Title: Isochorismatase domain-containing protein (ISOC1), Gallus gallus

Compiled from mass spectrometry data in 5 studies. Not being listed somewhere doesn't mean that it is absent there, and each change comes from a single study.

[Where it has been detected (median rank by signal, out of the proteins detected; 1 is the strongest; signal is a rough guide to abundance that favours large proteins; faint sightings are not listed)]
- liver — no. 1800 of 5300 (1 study)
- embryonic fibroblasts — no. 1300 of 2300 (1 study)
- chondrogenic micromass culture — no. 2900 of 5900 (1 study)
- midbrain — no. 3000 of 5800 (1 study)
- brain — no. 3500 of 6300 (1 study)

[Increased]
- chondrogenic micromass cultures from chicken embryonic limb bud chondroprogenitor cells; day 15 vs day 1 of chondrogenic culture: 1.7-fold (n=3)